# Cdkn2b (Cyclin-dependent kinase 4 inhibitor B), Rattus norvegicus [P55272]

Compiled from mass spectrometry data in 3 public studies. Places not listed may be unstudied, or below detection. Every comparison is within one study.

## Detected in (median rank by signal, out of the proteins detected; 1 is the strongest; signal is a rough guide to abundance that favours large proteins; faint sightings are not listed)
astrocytes; rank 2100 of 3700 (1 study)

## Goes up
angiotumoroids of primary rat breast tumor cells co-cultured with adipose-derived microvascular fragments in low-attachment culture vs spheroids of rat adipose-derived microvascular fragments grown in low-attachment culture; angiotumoroid (tumor cells plus microvascular fragments) vs microvascular fragment spheroid: 2.5× (n=4)
neonatal rat ventricular myocytes in culture; Tbx18 transduction vs GFP transduction: 1.8× (n=5)